== Positive-mode metabolite changes in human packed red blood cells at 42 versus 1 day of cold storage ==

Leukocyte-depleted packed red blood cells from healthy adult donors were stored at 1–6 °C in ACD-A anticoagulant with AS-3 additive and sampled on day 1 and day 42, the end of standard shelf life. Each donor is represented at both time points. The comparison reflects the metabolic storage lesion of red cells.

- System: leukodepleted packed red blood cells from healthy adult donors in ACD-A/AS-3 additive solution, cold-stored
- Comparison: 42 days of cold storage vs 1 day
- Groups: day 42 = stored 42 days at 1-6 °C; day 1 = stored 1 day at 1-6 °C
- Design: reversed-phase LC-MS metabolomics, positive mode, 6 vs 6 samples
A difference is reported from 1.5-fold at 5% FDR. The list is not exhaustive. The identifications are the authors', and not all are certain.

Of 92 compounds tested, 14 were higher and 15 lower in “day 42” than in “day 1”.

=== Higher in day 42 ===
Compound,Fold
Hypoxanthine,23×
5-Oxoproline,6.4×
6-Hydroxykynurenic acid,5.4×
Sphingosine,4.6×
S-Glutathionylcysteine,4.6×
AMP,2.8×
CAR 2:0,2.2×
Pantetheine,2.1×
CAR 14:0,2.1×
CAR 16:0,1.9×
GMP,1.8×
5-Hydroxytryptophan,1.7×
CAR 12:0,1.6×
Glycine,1.5×

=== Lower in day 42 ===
Name,Fold
Biliverdin,12×
Methionine,8.6×
Adenine,6×
Glutathione,4.8×
Cysteinylglycine,3×
IDP,2.5×
Glutamine,2.4×
5-Hydroxyisouric acid,2.2×
2-Oxoglutaric acid,2.2×
Dehydroascorbic acid,2×
CAR 20:0,1.7×
Erythrose 4-phosphate,1.6×
Glutamic acid,1.6×
Carnitine,1.6×
cAMP,1.5×

Hypoxanthine rises about 23-fold and AMP nearly three-fold, consistent with purine breakdown as ATP is lost. Glutathione falls about five-fold and 5-oxoproline rises, reflecting depletion of antioxidant defences. Methionine and adenine, the latter provided by the additive solution, are also strongly depleted.